# PA14_25040 – Universal stress protein in Pseudomonas aeruginosa

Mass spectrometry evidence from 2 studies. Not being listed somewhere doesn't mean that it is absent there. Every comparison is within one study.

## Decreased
  nutrient-replete growth vs 48 h nitrogen starvation [Pseudomonas aeruginosa UCBPP-PA14 cells in MOPS minimal medium]: 7.1x (n=4)
  3 h vs 1 h of growth [Pseudomonas aeruginosa PA14 liquid cultures]: 3.1x (n=4)
  6 h vs 1 h of growth [Pseudomonas aeruginosa PA14 liquid cultures]: 1.5x (n=4)